XP_020942490.1 hydroxyacylglutathione hydrolase, mitochondrial isoform X8, Sus scrofa

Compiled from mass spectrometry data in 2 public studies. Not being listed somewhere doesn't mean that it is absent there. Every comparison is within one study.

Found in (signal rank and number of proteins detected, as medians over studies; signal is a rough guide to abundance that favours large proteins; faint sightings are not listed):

triceps brachii muscle; rank 450 of 950 (1 study)
skeletal muscle; rank 660 of 1800 (2 studies, 620 to 690)
biceps femoris muscle; rank 500 of 910 (1 study)
heart; rank 640 of 1300 (2 studies, 620 to 670)
skeletal muscle (thigh); rank 840 of 1700 (1 study)
skeletal muscle (upper arm); rank 880 of 1600 (1 study)